Title: GPX7 (glutathione peroxidase 7) in Equus caballus

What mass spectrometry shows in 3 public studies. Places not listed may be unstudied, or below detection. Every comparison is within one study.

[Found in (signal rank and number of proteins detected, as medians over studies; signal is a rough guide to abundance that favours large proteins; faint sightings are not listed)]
myofibroblasts [#1900 of 3200 (1 study)]
right atrium [#2500 of 4800 (1 study)]
common digital extensor tendon [#2500 of 3800 (1 study)]
right ventricle [#2900 of 4600 (1 study)]
left atrium [#2900 of 4500 (1 study)]
left ventricle [#2900 of 4500 (1 study)]

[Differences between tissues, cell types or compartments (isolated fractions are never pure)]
Equus caballus; superficial digital flexor tendon vs common digital extensor tendon: 1.9-fold lower (n=19)